Title: Compounds identified in an ethanol extract of raw ginger (Zingiber officinale) rhizome

Raw ginger rhizome was extracted with ethanol and analysed by reversed-phase liquid chromatography with tandem mass spectrometry in positive ion mode. Compounds were named by matching fragment spectra to libraries, so only a few of the rhizome's metabolites are represented. Gingerols are the phenolic compounds that give fresh ginger its pungency.

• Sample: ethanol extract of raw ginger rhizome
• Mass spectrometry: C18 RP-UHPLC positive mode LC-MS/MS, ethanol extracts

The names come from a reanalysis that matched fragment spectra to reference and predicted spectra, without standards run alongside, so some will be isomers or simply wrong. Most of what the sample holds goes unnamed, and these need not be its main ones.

6-Gingerol; Hexahydrocurcumin; Phenylalanine; Tryptophan; Tyrosine.

6-Gingerol, the main pungent principle of fresh ginger, was identified. Hexahydrocurcumin is a diarylheptanoid reported from ginger rhizome.